Rattus norvegicus Anxa2 – Annexin A2 [Q07936]

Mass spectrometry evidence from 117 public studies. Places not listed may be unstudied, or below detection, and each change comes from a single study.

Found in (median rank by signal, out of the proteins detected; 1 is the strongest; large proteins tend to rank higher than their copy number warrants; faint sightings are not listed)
bone marrow mesenchymal stromal cells: rank 12 of 7300 (1 study)
cardiac fibroblasts: rank 10 of 2800 (1 study)
NR8383 macrophages: rank 8 of 1300 (1 study)
astrocytes: rank 12 of 2200 (2 studies, 4 to 19)
biotube graft: rank 11 of 1600 (1 study)
C6 cells: rank 9 of 1100 (2 studies, 3 to 15)
glomerulus: rank 22 of 6200 (1 study)
NR8383 cells: rank 20 of 3700 (2 studies, 6 to 35)
cochlea: rank 18 of 2000 (1 study)
tendon: rank 8 of 220 (1 study)
liver microtissues: rank 17 of 880 (1 study)
thymus: rank 37 of 3800 (1 study)
PC12 cells: rank 37 of 3600 (3 studies, 16 to 650)
RCS cells: rank 37 of 3400 (1 study)
cultured neuronal cells: rank 52 of 6300 (1 study)
trigeminal ganglion: rank 46 of 4800 (1 study)
periodontal ligament: rank 11 of 190 (1 study)
skin: rank 27 of 780 (1 study)
colon: rank 42 of 1800 (1 study)
ovary: rank 56 of 2400 (1 study)
left atrium: rank 87 of 5600 (1 study)
right atrium: rank 96 of 5700 (1 study)
cardiomyocytes: rank 77 of 3500 (4 studies, 22 to 100)
lung: rank 110 of 5100 (3 studies, 59 to 150)
prostate: rank 97 of 3900 (1 study)
ependymal cells: rank 57 of 1100 (1 study)
Sertoli cells: rank 110 of 4400 (1 study)
cardiomyocyte-neuron co-culture: rank 89 of 2500 (1 study)
bronchoalveolar lavage fluid: rank 50 of 470 (1 study)
left ventricle: rank 190 of 5400 (1 study)
right ventricle: rank 180 of 3200 (2 studies, 170 to 180)
kidney tubules: rank 250 of 5900 (1 study)
primitive heart tube: rank 280 of 7100 (1 study)
heart ventricle: rank 170 of 2100 (1 study)
neurointermediate lobe of pituitary: rank 340 of 7400 (2 studies, 300 to 380)
spinal cord: rank 300 of 5500 (4 studies, 180 to 370)
R28 cells: rank 310 of 4200 (1 study)
spleen: rank 240 of 2600 (1 study)
heart left ventricle: rank 300 of 3300 (5 studies, 190 to 370)
atrial cardiomyocytes: rank 400 of 4400 (1 study)
heart primordium: rank 550 of 7200 (1 study)
gastrocnemius muscle: rank 130 of 400 (1 study)
primary hepatocytes: rank 310 of 2200 (1 study)
heart: rank 300 of 2100 (14 studies, middle half 270 to 340)
skeletal muscle: rank 340 of 2600 (2 studies, 320 to 360)
testis: rank 440 of 3000 (4 studies, 320 to 520)
kidney: rank 570 of 4000 (6 studies, 400 to 700)
muscle: rank 340 of 1400 (1 study)
cerebral cortex: rank 660 of 3900 (1 study)
cerebrospinal fluid: rank 300 of 730 (2 studies, 270 to 330)
plantaris muscle: rank 380 of 1100 (1 study)
lateral septum: rank 710 of 3800 (1 study)
oligodendrocyte precursor cells: rank 760 of 3400 (1 study)
tibialis anterior muscle: rank 350 of 640 (1 study)
urine: rank 610 of 1900 (1 study)
spinal dorsal horn: rank 660 of 1700 (1 study)
frontal cortex: rank 1300 of 5800 (2 studies, 990 to 1600)
submandibular gland: rank 1400 of 4700 (1 study)
liver: rank 1100 of 3000 (14 studies, middle half 1100 to 1300)
medial prefrontal cortex: rank 1400 of 4500 (1 study)
cerebellum molecular layer: rank 1600 of 5100 (1 study)
cerebellar white matter: rank 1600 of 4900 (1 study)
spermatocytes: rank 1600 of 4300 (1 study)
cortical neurons: rank 1700 of 4700 (1 study)
brain: rank 1400 of 3300 (7 studies, 420 to 2000)
nucleus accumbens: rank 2100 of 5900 (2 studies, 1900 to 2200)
hippocampus: rank 1900 of 4600 (8 studies, middle half 1400 to 2500)
neocortex: rank 1700 of 3300 (1 study)
spermatids: rank 2000 of 4200 (1 study)
medial amygdala: rank 2400 of 4500 (1 study)
INS-1E cells: rank 6200 of 10000 (1 study)

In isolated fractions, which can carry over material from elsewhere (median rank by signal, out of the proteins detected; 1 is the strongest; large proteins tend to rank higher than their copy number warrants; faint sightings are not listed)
NR8383 cells, culture medium: rank 23 of 450 (1 study)
cardiomyocytes, membranes and myofilaments: rank 47 of 1500 (1 study)
PC12 cells, culture medium: rank 54 of 1600 (2 studies, 13 to 95)
NR8383 macrophages, culture medium: rank 34 of 540 (1 study)
right ventricle, mitochondria: rank 120 of 2500 (1 study)
C6 cells, extracellular vesicles: rank 33 of 140 (1 study)
C6 cells, culture medium: rank 74 of 630 (1 study)
L6 myoblasts, membranes: rank 240 of 6200 (1 study)
cultured neuronal cells, culture medium: rank 240 of 2900 (1 study)
heart, mitochondria: rank 170 of 790 (1 study)
prefrontal cortex, synaptosomes: rank 440 of 1800 (1 study)
liver, microsomes: rank 950 of 5400 (1 study)
brain, synaptic vesicles: rank 800 of 3200 (1 study)
frontal cortex, synaptosomes: rank 1900 of 6700 (1 study)

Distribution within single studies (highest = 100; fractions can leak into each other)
lung 100, heart 42, spleen 31, kidney 26, down to brain 3
lung 100, skeletal muscle 44, kidney 27, testis 24
testis 100, kidney 87, brain 30, liver 24
fractions of INS-1E cells: cytoplasm 100, whole 34, nucleus 17, membranes 9

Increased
angiotumoroid (tumor cells plus microvascular fragments) vs microvascular fragment spheroid, in angiotumoroids of primary rat breast tumor cells co-cultured with adipose-derived microvascular fragments in low-attachment culture vs spheroids of rat adipose-derived microvascular fragments grown in low-attachment culture: 2x (n=4)
hypoxia-ischemia with placebo vs sham surgery, in right brain hemisphere of postnatal day 7 Wistar rat pups: 1.7x (n=12)
MCAO with 7 days reperfusion vs sham, in right cerebral cortex of adult rats: 2.2x (n=4)
MCAO with 14 days reperfusion vs sham, in right cerebral cortex of adult rats: 2x (n=4)
myocardial infarction vs sham operation, 15 days after operation, in heart tissue of rats: 2.5x (n=3)
15 days vs day of myocardial infarction, untreated, in heart tissue of rats: 2.1x (n=3)
NHE6 knockout vs wild type, in hippocampus of 8.5-month-old male rats: 2.8x (n=7)
Tbx18 transduction vs GFP transduction, in neonatal rat ventricular myocytes in culture: 1.8x (n=5)

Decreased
1 day of differentiation vs undifferentiated myoblasts, in membrane-enriched fraction of rat L6 myoblast cell line differentiated into myotubes: 1.4x (n=3)
7-day myotubes vs undifferentiated myoblasts, in membrane-enriched fraction of rat L6 myoblast cell line differentiated into myotubes: 1.7x (n=3)

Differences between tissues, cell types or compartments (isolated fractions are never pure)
C6 glioma cells vs astrocytes, in Rattus norvegicus: 1.8x lower (n=11)
defect callus with scaffold vs contralateral bone, non-diabetic rats, 21 days, in femoral bone tissue of rats: 1.6x higher (n=4)
defect callus with scaffold vs contralateral bone, diabetic rats, 21 days, in femoral bone tissue of rats: 1.7x higher (n=4)
cytoplasm vs total lysate, in Rattus norvegicus INS-1E cells: 2.2x higher (n=3)
kidney vs lung, in Rattus norvegicus: 3.5x lower (n=8, technical repeats)
kidney vs liver, in Rattus norvegicus: 3x higher (n=3)
tubules vs glomeruli, after ex vivo perifusion, in Rattus norvegicus: 4.9x lower (n=3)
left atrium vs left ventricle, in heart tissue of rats: 1.5x higher (n=3)
lung vs kidney, in Rattus norvegicus: 3.5x higher (n=4)
skeletal muscle vs liver, both fresh frozen, in Rattus norvegicus: 9.3x higher (n=4)
leg muscle vs kidney, in Rattus norvegicus: 1.7x higher (n=4)
testis vs liver, both fresh frozen, in Rattus norvegicus: 6.5x higher (n=4)
testis vs liver, in Rattus norvegicus: 3.5x higher (n=3)